WD repeat domain phosphoinositide-interacting protein 1 (Wipi1) in Rattus norvegicus

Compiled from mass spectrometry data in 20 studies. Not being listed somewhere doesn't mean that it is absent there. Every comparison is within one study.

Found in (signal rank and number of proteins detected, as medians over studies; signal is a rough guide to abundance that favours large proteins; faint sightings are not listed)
INS-1E cells	rank 1500 of 10000 (1 study)
heart	rank 2400 of 5500 (4 studies, 2100 to 3000)
heart left ventricle	rank 1900 of 3300 (4 studies, 1400 to 2500)
left ventricle	rank 2500 of 5400 (1 study)
trigeminal ganglion	rank 2400 of 4800 (1 study)
submandibular gland	rank 2400 of 4700 (1 study)
right ventricle	rank 2900 of 5300 (1 study)
right atrium	rank 3100 of 5700 (1 study)
cardiomyocytes	rank 3000 of 5500 (1 study)
kidney tubules	rank 3300 of 5900 (1 study)
frontal cortex	rank 3600 of 6700 (1 study)
hippocampus	rank 4300 of 8500 (2 studies, 3500 to 5000)
medial prefrontal cortex	rank 3100 of 4500 (1 study)
left atrium	rank 3700 of 5600 (1 study)
cultured neuronal cells	rank 4200 of 6300 (1 study)

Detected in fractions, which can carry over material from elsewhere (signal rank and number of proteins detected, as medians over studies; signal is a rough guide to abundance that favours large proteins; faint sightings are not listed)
INS-1E cells, cytoplasm	rank 770 of 6800 (1 study)

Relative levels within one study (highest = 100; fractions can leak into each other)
fractions of INS-1E cells: cytoplasm 100, whole 32, nucleus 6, membranes 6

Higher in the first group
3 days of differentiation vs undifferentiated myoblasts [membrane-enriched fraction of rat L6 myoblast cell line differentiated into myotubes]: 1.3-fold (n=3)
7-day myotubes vs undifferentiated myoblasts [membrane-enriched fraction of rat L6 myoblast cell line differentiated into myotubes]: 1.6-fold (n=3)

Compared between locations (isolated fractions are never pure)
cytoplasm vs total lysate [Rattus norvegicus INS-1E cells]: 1.9-fold higher (n=3)
membrane fraction vs total lysate [Rattus norvegicus INS-1E cells]: 6-fold lower (n=3)
nucleus vs total lysate [Rattus norvegicus INS-1E cells]: 5.6-fold lower (n=3)
left atrium vs left ventricle [heart tissue of rats]: 2.9-fold lower (n=3)